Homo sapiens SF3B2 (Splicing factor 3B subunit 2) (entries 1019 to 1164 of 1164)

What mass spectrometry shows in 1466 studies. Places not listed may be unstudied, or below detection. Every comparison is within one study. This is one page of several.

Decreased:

  day 7 of neuronal induction vs undifferentiated iPSCs, in human iPSC-derived cells carrying doxycycline-inducible NGN2, cultured feeder-free: 2x (n=3)
  day 14 of neuronal induction vs undifferentiated iPSCs, in human iPSC-derived cells carrying doxycycline-inducible NGN2, cultured feeder-free: 2.4x (n=3)
  day 60 vs day 5 of maturation, wild type, in human iPSC-derived cardiomyocytes: 2.1x (n=3)
  day 60 vs day 5 of maturation, cTnC D65A mutant, in human iPSC-derived cardiomyocytes: 2.2x (n=3)
  iPSC-derived endothelial cells (day 21) vs undifferentiated iPSCs, in human iPSC-derived endothelial cells vs human induced pluripotent stem cells: 2x (n=3)
  day 10 of neuronal differentiation vs undifferentiated iPSCs, in human KOLF2.1J iPSCs differentiated into neurons in culture: 1.5x (n=5)
  day 14 of neuronal differentiation vs undifferentiated iPSCs, in human KOLF2.1J iPSCs differentiated into neurons in culture: 1.8x (n=5)
  day 21 of neuronal differentiation vs undifferentiated iPSCs, in human KOLF2.1J iPSCs differentiated into neurons in culture: 2.4x (n=5)
  day 28 of neuronal differentiation vs undifferentiated iPSCs, in human KOLF2.1J iPSCs differentiated into neurons in culture: 1.9x (n=5)
  HSV-1 (MOI 1, 5 days) vs mock infection, in human iPSC-derived (KOLF2.1J) neurons differentiated for 21 days: 1.6x (n=3)
  day 13 of differentiation vs day 0 iPSCs, in human Ff-I01 iPSCs differentiated into hepatocyte-like cells in 2D culture: 1.5x (n=3)
  day 17 of differentiation vs day 0 iPSCs, in human Ff-I01 iPSCs differentiated into hepatocyte-like cells in 2D culture: 1.7x (n=2)
  day 21 of differentiation vs day 0 iPSCs, in human Ff-I01 iPSCs differentiated into hepatocyte-like cells in 2D culture: 2x (n=3)
  apical-out suspension culture vs Matrigel culture, both in differentiation medium for 6 days, in human jejunal enteroids derived from adult stem cells: 1.6x (n=4)
  MYLIP knockdown vs non-targeting control, in lysosomes isolated by Lyso-IP from human K562 CRISPRi cells (total lysosomal extract): 1.4x (n=3)
  ATP6V1E1 knockdown vs non-targeting control, in lysosomes isolated by Lyso-IP from human K562 CRISPRi cells (total lysosomal extract): 2.6x (n=3)
  differentiation day 4 (96 h) vs proliferating myoblasts (day -1), in immortalized human KM155C25 skeletal muscle satellite cells: 1.3x (n=3)
  fibrotic uninvolved airways vs non-fibrotic control airways, in airway cells laser-microdissected from human lung tissue sections: 1.7x (n=6)
  fibrotic honeycomb airways vs non-fibrotic control airways, in airway cells laser-microdissected from human lung tissue sections: 1.9x (n=6)
  palbociclib (7 days) vs DMSO, in serum-containing medium, in human MDA-MB-231 breast cancer cells: 1.9x (n=2)
  palbociclib (7 days) vs DMSO, serum-free medium for the last 24 h, in human MDA-MB-231 breast cancer cells: 1.7x (n=3)
  formalin-fixed paraffin-embedded vs fresh frozen preservation, in WHO grade I meningioma tumour tissue from patients: 1.9x (n=8)
  wheldone (1 µM, 24 h) vs DMSO, in human OV231 ovarian cancer cells: 1.5x (n=3)
  wheldone (1 µM, 24 h) vs DMSO, in human OVCAR3 ovarian cancer cells: 1.5x (n=3)
  day 59 duct-like organoids vs day 13 pancreatic progenitors, in pancreatic cells differentiated in vitro from human embryonic stem cell line HUES8: 1.3x (n=3)
  day 8 vs day 0 of neuronal induction, 2D culture, in human ReNcell neural stem cells differentiated into neurons: 1.6x (n=2)
  day 18 vs day 0 of neuronal induction, 2D culture, in human ReNcell neural stem cells differentiated into neurons: 2x (n=2)
  day 8 vs day 0 of neuronal induction, 3D culture, in human ReNcell neural stem cells differentiated into neurons: 1.6x (n=2)
  day 18 vs day 0 of neuronal induction, 3D culture, in human ReNcell neural stem cells differentiated into neurons: 2.2x (n=2)
  2 days after wounding vs 1 day after wounding, in full-thickness skin biopsies from leg wounds of healthy older adults: 1.4x (n=14)
  periprosthetic joint infection vs non-infectious arthroplasty failure, in sonicate fluid from arthroplasty components removed at revision surgery from people: 2.6x (n=24)
  aging vs control, in human WI-38 fibroblast cells: 2.1x

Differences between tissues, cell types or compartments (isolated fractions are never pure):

  embryonal carcinoma cells vs foreskin fibroblasts, in Homo sapiens: 1.9x higher (n=3)
  primary adipocytes vs stromal vascular fraction, in Homo sapiens: 2.1x lower (n=7)
  immune-enriched vs tumor-enriched cellular neighborhood, in archival FFPE triple-negative breast cancer tissue, laser-microdissected cellular neighborhoods: 1.8x lower (n=4)
  CAF secretome vs colorectal cancer cell secretome, in Homo sapiens culture medium: 1.4x lower (n=9)
  cancer-associated fibroblasts vs cancer cell lines, in Homo sapiens: 1.6x lower (n=3)
  nucleus vs cytosol, resting cells, in Homo sapiens CD4+ T cells: 4x higher (n=3)
  isolated cerebral vessels vs bulk cortical tissue, in cortical brain tissue of healthy adult humans: 2.5x higher (n=4)
  nucleus vs cytoplasm in mock-infected cells, in Homo sapiens cultured cells: 12x higher (n=4)
  exomeres vs extracellular vesicle pellet, 2D culture, in conditioned medium of human DiFi colorectal cancer cells: 10x higher (n=3)
  embryonic stem cells vs foreskin fibroblasts, in Homo sapiens: 2.1x higher (n=3)
  epithelium overlying fibroblastic foci vs IPF alveoli, in laser-capture microdissected formalin-fixed lung tissue from humans: 2.6x higher (n=11)
  foreskin fibroblasts vs H9 embryonic stem cells, in Homo sapiens: 1.3x lower (n=3)
  foreskin fibroblasts vs HS980 embryonic stem cells, in Homo sapiens: 1.4x lower (n=3)
  nuclear vs cytoplasmic fraction, mock-infected, in Homo sapiens foreskin fibroblasts: 28x higher (n=3)
  nuclear fraction vs cytoplasmic fraction, in Homo sapiens HEK293F cells: 14x higher (n=4)
  microsomes vs cell lysate, in human HEK293T cells expressing cleavable epitope-tagged REEP5: 1.7x higher (n=3)
  microsomes vs cell lysate, in human HEK293T cells expressing cleavable epitope-tagged SEC61b: 2.3x higher (n=3)
  HUVECs vs iPSCs, in Homo sapiens: 2.3x lower (n=3)
  neurites vs somata, wild-type ZNF804A, in Homo sapiens iPSC-derived cortical neurons: 2.1x lower (n=5)
  100,000 g pellet vs 10,000 g pellet, in extracellular vesicles from conditioned medium of human Jurkat cells: 3.1x lower (n=3)
  blood vessels vs alveoli, in laser-microdissected formalin-fixed paraffin-embedded lung sections from people with idiopathic pulmonary fibrosis: 2.9x higher (n=3)
  MoVes vs small EVs, in extracellular vesicles from human MDA-MB-231 breast cancer cells: 6.3x lower (n=3)
  nucleus vs whole cell input, in human neural stem cells: 1.7x higher (n=4)
  nucleus vs cytosol, in human neural stem cells: 1.8x higher (n=4)
  stroma vs tumor epithelium, in Homo sapiens: 2.9x lower (n=15)
  SCC-25 cells vs HSC-6 cells, in Homo sapiens: 1.6x lower (n=3)
  small extracellular vesicles vs cell lysate, in human SW480 colorectal cancer cells: quantified only in SW480 lysate (n=3)
  small membrane-bound remnants vs cell lysate, in human SW480 colorectal cancer cells: 13x lower (n=3)
  small membrane-bound remnants vs cell lysate, in human SW620 colorectal cancer cells: 53x lower (n=3)

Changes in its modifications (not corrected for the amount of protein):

  K320 acetylation (Q13435): HDAC3 knockout with catalytically inactive HDAC3 vs wild type, in human HAP1 cells: 1.5x higher (n=3)
  K409 acetylation (Q13435): HDAC3 knockout with catalytically inactive HDAC3 vs wild type, in human HAP1 cells: 1.4x higher (n=3)
  K543 acetylation (Q13435): HDAC3 knockout with catalytically inactive HDAC3 vs wild type, in human HAP1 cells: 1.3x higher (n=3)
  S171 phosphorylation (Q13435): okadaic acid vs untreated, in human retinal pigment epithelial cells: 3.2x higher (n=3)
  S289 phosphorylation (Q13435): monkeypox virus infection (24 h) vs mock, in human foreskin fibroblast HFF-1 cells: quantified only in MPXV 24 h (n=5)
  S289 phosphorylation (Q13435): brigatinib (2.5 µM, 24 h) vs untreated, in human OVCAR-8 ovarian cancer cells: 1.4x higher (n=3)
  S289 phosphorylation (Q13435): vvDD-IL2 vaccinia virus infection vs mock, in human PANC-1 pancreatic carcinoma cells: 1.3x higher (n=4)
  S289 phosphorylation (Q13435): okadaic acid vs untreated, in human retinal pigment epithelial cells: 1.4x lower (n=3)
  S289 phosphorylation (Q13435): ionizing irradiation vs untreated, urea lysis, in human U2OS osteosarcoma cells: 21x higher (n=3)
  S289 phosphorylation (Q13435): ionizing irradiation vs untreated, RNA-Bee lysis, in human U2OS osteosarcoma cells: 20x higher (n=3)
  S289 phosphorylation (Q13435): 10 uM doxorubicin for 60 min vs untreated, control siRNA, in nuclear fraction of human U2OS osteosarcoma cells: 30x higher (n=2)
  S303 phosphorylation (Q13435): SP600125 (10 µM, 48 h) vs DMSO, in human U2OS cells: 1.3x lower (n=3)
  S307 phosphorylation (Q13435): hypoxia and glucose deprivation vs normoxia and glucose-replete, in human 5637 bladder cancer cells: 1.6x lower (n=3)
  S307 phosphorylation (Q13435): 10% serum (10 min) vs untreated, in human BT-474 cells: 1.6x lower (n=4)
  S307 phosphorylation (Q13435): 10% serum (10 min) vs untreated, in human cardiac myocytes (HCM) in culture: 2.7x lower (n=4)
  S307 phosphorylation (Q13435): 10% serum (10 min) vs untreated, in human DLD-1 cells: 1.8x lower (n=4)
  S307 phosphorylation (Q13435): monkeypox virus infection (24 h) vs mock, in human foreskin fibroblast HFF-1 cells: 1.9x lower (n=5)
  S307 phosphorylation (Q13435): activation for 6 h vs unstimulated, in human Jurkat T cells: 3x higher (n=3)
  S307 phosphorylation (Q13435): cisplatin for 24 h vs untreated, V5-CT45 cells, in human OVCAR5 ovarian cancer cells: 1.7x higher (n=4)
  S307 phosphorylation (Q13435): USP7 inhibitor (4 h) vs untreated, in human retinal pigment epithelial cells: 1.5x lower (n=2)
  S307 phosphorylation (Q13435): okadaic acid vs untreated, in human retinal pigment epithelial cells: 1.9x lower (n=3)
  S307 phosphorylation (Q13435): DYRK1B-SFB overexpression (doxycycline, 36 h) vs DYRK1B control line, in human RPE1 epithelial cells: 1.6x lower (n=2)
  S307 phosphorylation (Q13435): DYRK1A(WT)-SFB overexpression vs parental, in human RPE-1 retinal pigment epithelial cells: 1.9x higher (n=4)
  S307 phosphorylation (Q13435): kinase-dead DYRK1A(K188R)-SFB vs wild-type DYRK1A-SFB overexpression, in human RPE-1 retinal pigment epithelial cells: 2.1x lower (n=4)
  S307 phosphorylation (Q13435): hypoxia and glucose deprivation vs normoxia and glucose-replete, in human T24 bladder cancer cells: 2.2x higher (n=3)
  S307 and/or S309 phosphorylation (Q13435): calcium ionophore-derived EVs (30 min) vs PBS, in human HMEC-1 microvascular endothelial cells: 1.8x higher (n=3)
  S309 phosphorylation (Q13435): 10% serum (10 min) vs untreated, in human cardiac myocytes (HCM) in culture: 1.6x lower (n=4)
  S309 phosphorylation (Q13435): 10% serum (10 min) vs untreated, in human HaCaT cells: 1.7x lower (n=4)
  S309 phosphorylation (Q13435): monkeypox virus infection (12 h) vs mock, in human foreskin fibroblast HFF-1 cells: 1.9x higher (n=5)
  S309 phosphorylation (Q13435): monkeypox virus infection (24 h) vs mock, in human foreskin fibroblast HFF-1 cells: 2.2x lower (n=5)
  S309 phosphorylation (Q13435): activation for 6 h vs unstimulated, in human Jurkat T cells: 2x higher (n=3)
  S309 phosphorylation (Q13435): cisplatin for 24 h vs untreated, V5 control cells, in human OVCAR5 ovarian cancer cells: 2x higher (n=4)
  S309 phosphorylation (Q13435): cisplatin for 24 h vs untreated, V5-CT45 cells, in human OVCAR5 ovarian cancer cells: 2.1x higher (n=4)
  S309 phosphorylation (Q13435): USP7 inhibitor (4 h) vs untreated, in human retinal pigment epithelial cells: 1.5x lower (n=2)
  S309 phosphorylation (Q13435): okadaic acid vs untreated, in human retinal pigment epithelial cells: 2x lower (n=3)
  S309 phosphorylation (Q13435): 2 µM rosiglitazone vs solvent control, in differentiated human SGBS adipocytes at day 12: quantified only in rosiglitazone (n=4)
  S309 phosphorylation (Q13435): hypoxia and glucose deprivation vs normoxia and glucose-replete, in human T24 bladder cancer cells: 1.9x higher (n=3)
  S317 phosphorylation (Q13435): 10% serum (10 min) vs untreated, in human HaCaT cells: 86x lower (n=4)
  S343 phosphorylation (Q13435): PIM3 overexpression vs control, in human liver cancer cells: 2.3x lower (n=3)
  S343 phosphorylation (Q13435): vvDD-IL2 vaccinia virus infection vs mock, in human PANC-1 pancreatic carcinoma cells: 1.5x higher (n=4)
  S343 phosphorylation (Q13435): USP7 inhibitor (2 h) vs untreated, in human retinal pigment epithelial cells: 1.3x higher (n=3)
  S343 phosphorylation (Q13435): USP7 inhibitor (4 h) vs untreated, in human retinal pigment epithelial cells: 1.4x higher (n=2)
  S343 phosphorylation (Q13435): okadaic acid vs untreated, in human retinal pigment epithelial cells: 4.8x higher (n=3)
  S343 phosphorylation (Q13435): SCF (8 min) vs untreated, in human skin-derived mast cells cultured from skin: 5.6x higher (n=3)
  S343 phosphorylation (Q13435): SCF (30 min) vs untreated, in human skin-derived mast cells cultured from skin: quantified only in SCF 30 min (n=3)
  S343 phosphorylation (Q13435): SCF (8 min) vs untreated, in human skin-derived mast cells cultured from foreskin tissue: quantified only in SCF 8 min (n=3)
  S343 phosphorylation (Q13435): SCF (30 min) vs untreated, in human skin-derived mast cells cultured from foreskin tissue: quantified only in SCF 30 min (n=3)
  S343 phosphorylation (Q13435): LB-100 (4 µM, 12 h) vs untreated, in human SW-480 colorectal adenocarcinoma cells: 3x higher (n=4)
  S344 phosphorylation (Q13435): rapamycin (1 h) vs untreated in DMEM, in human A549 cells: 4.6x lower (n=6)
  S344 phosphorylation (Q13435): rapamycin vs DMSO, both with anti-IgM, in human BL-2 Burkitt lymphoma cells: 2.7x lower (n=2)
  S344 phosphorylation (Q13435): MRTX1257 (24 h) vs DMSO, in human NCI-H358 lung cancer cells: 2x lower (n=4)
  S344 phosphorylation (Q13435): USP7 inhibitor (2 h) vs untreated, in human retinal pigment epithelial cells: 1.3x higher (n=3)
  S344 phosphorylation (Q13435): okadaic acid vs untreated, in human retinal pigment epithelial cells: 5.8x higher (n=3)
  S344 phosphorylation (Q13435): DYRK1B-SFB overexpression (doxycycline, 36 h) vs DYRK1B control line, in human RPE1 epithelial cells: 1.5x lower (n=2)
  S344 phosphorylation (Q13435): 8 days vs 0 min of differentiation, in human pluripotent stem cells differentiating into cerebral organoids: 2.1x higher (n=4)
  S346 phosphorylation (Q13435): USP7 inhibitor (2 h) vs untreated, in human retinal pigment epithelial cells: 1.4x higher (n=3)
  S346 phosphorylation (Q13435): USP7 inhibitor (4 h) vs untreated, in human retinal pigment epithelial cells: 1.5x higher (n=2)
  S346 phosphorylation (Q13435): okadaic acid vs untreated, in human retinal pigment epithelial cells: 3.5x higher (n=3)
  S347 phosphorylation (Q13435): 8 days vs 0 min of differentiation, in human pluripotent stem cells differentiating into cerebral organoids: 1.8x higher (n=4)
  S360 phosphorylation (Q13435): 2 µM rosiglitazone vs solvent control, in differentiated human SGBS adipocytes at day 12: 2.8x higher (n=4)
  S360 phosphorylation (Q13435): differentiated adipocytes (solvent) vs preadipocytes, in differentiated human SGBS adipocytes at day 12 vs human SGBS preadipocytes: 2.1x lower (n=4)
  S362 phosphorylation (Q13435): brigatinib (2.5 µM, 24 h) vs untreated, in human OVCAR-8 ovarian cancer cells: 1.4x higher (n=3)
  S431 and/or S435 and/or S436 phosphorylation (Q13435): differentiated adipocytes (solvent) vs preadipocytes, in differentiated human SGBS adipocytes at day 12 vs human SGBS preadipocytes: 4.6x lower (n=4)
  S431 and/or S435 and/or S436 phosphorylation (Q13435): LB-100 (4 µM, 12 h) vs untreated, in human SW-480 colorectal adenocarcinoma cells: 1.7x lower (n=4)
  S435 and/or S436 phosphorylation (Q13435): z-VAD-FMK added to carfilzomib vs carfilzomib alone, in human MM.1S multiple myeloma cells: 5x lower (n=3)
  S861 phosphorylation (Q13435): MRTX1257 (24 h) vs DMSO, in human NCI-H358 lung cancer cells: 1.4x higher (n=4)
  S861 phosphorylation (Q13435): vvDD-IL2 vaccinia virus infection vs mock, in human PANC-1 pancreatic carcinoma cells: 1.4x lower (n=4)
  S861 phosphorylation (Q13435): 8 days vs 0 min of differentiation, in human pluripotent stem cells differentiating into cerebral organoids: 1.4x higher (n=4)
  S861 phosphorylation (Q13435): LB-100 (4 µM, 12 h) vs untreated, in human SW-480 colorectal adenocarcinoma cells: 1.7x lower (n=4)
  S883 phosphorylation (Q13435): Prostetin (250 nM, 1 h) vs DMSO, both stimulated with bFGF, in human D425 medulloblastoma cells: 1.8x lower (n=3)
  S883 phosphorylation (Q13435): USP7 inhibitor (2 h) vs untreated, in human retinal pigment epithelial cells: 1.6x higher (n=3)
  S883 phosphorylation (Q13435): USP7 inhibitor (4 h) vs untreated, in human retinal pigment epithelial cells: 2.1x higher (n=2)
  S883 phosphorylation (Q13435): okadaic acid vs untreated, in human retinal pigment epithelial cells: 1.6x higher (n=3)
  T311 phosphorylation (Q13435): hypoxia and glucose deprivation vs normoxia and glucose-replete, in human 5637 bladder cancer cells: 2.3x lower (n=3)
  T311 phosphorylation (Q13435): cisplatin for 24 h vs untreated, V5-CT45 cells, in human OVCAR5 ovarian cancer cells: 2.8x higher (n=4)
  T311 phosphorylation (Q13435): USP7 inhibitor (4 h) vs untreated, in human retinal pigment epithelial cells: 1.4x lower (n=2)
  T311 phosphorylation (Q13435): okadaic acid vs untreated, in human retinal pigment epithelial cells: 1.7x lower (n=3)
  T780 phosphorylation (Q13435): cisplatin for 24 h vs untreated, V5 control cells, in human OVCAR5 ovarian cancer cells: 2.6x lower (n=4)
  T780 phosphorylation (Q13435): okadaic acid vs untreated, in human retinal pigment epithelial cells: 3x higher (n=3)
  T780 phosphorylation (Q13435): 2 µM rosiglitazone vs solvent control, in differentiated human SGBS adipocytes at day 12: 2.8x higher (n=4)
  T780 phosphorylation (Q13435): differentiated adipocytes (solvent) vs preadipocytes, in differentiated human SGBS adipocytes at day 12 vs human SGBS preadipocytes: 2.3x lower (n=4)
  Y592 phosphorylation (Q13435): regorafenib, selumetinib, vemurafenib and GDC-0994 combination vs vehicle, in human SW620 colorectal carcinoma cells: 1.5x higher (n=2)
  Y806 tyrosine phosphorylation (Q13435): CSK inhibitor (15 min) vs DMSO, in human DOHH2 B-cell lymphoma cells: 1.7x lower (n=3)
  Y806 tyrosine phosphorylation (Q13435): CSK inhibitor (120 min) vs DMSO, in human DOHH2 B-cell lymphoma cells: 2.6x lower (n=3)
  Y806 tyrosine phosphorylation (Q13435): CSK inhibitor (120 min) vs DMSO, in human HBL1 B-cell lymphoma cells: 1.8x higher (n=3)